== Mycobacterium tuberculosis hsp, Heat shock protein Hsp (Heat-stress-induced ribosome-binding protein A) ==

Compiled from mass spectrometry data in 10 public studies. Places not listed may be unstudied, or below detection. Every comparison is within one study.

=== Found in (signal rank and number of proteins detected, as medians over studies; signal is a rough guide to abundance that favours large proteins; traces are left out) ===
• cultured cells | no. 470 of 2000 (8 studies, middle half 300 to 690)

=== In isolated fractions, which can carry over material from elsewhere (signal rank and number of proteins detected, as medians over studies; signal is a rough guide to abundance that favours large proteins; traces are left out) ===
• cultured cells, culture medium | no. 110 of 730 (1 study)

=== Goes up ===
• DETA/NO (2 h) vs untreated [Mycobacterium tuberculosis H37Rv cultured in Middlebrook 7H9 broth]: 17-fold (n=3)
• DETA/NO (6 h) vs untreated [Mycobacterium tuberculosis H37Rv cultured in Middlebrook 7H9 broth]: 7-fold (n=3)
• DETA/NO (20 h) vs untreated [Mycobacterium tuberculosis H37Rv cultured in Middlebrook 7H9 broth]: 4.5-fold (n=3)
• streptomycin and telaprevir vs streptomycin alone [cell pellets of Mycobacterium tuberculosis cultures]: 2.4-fold (n=3)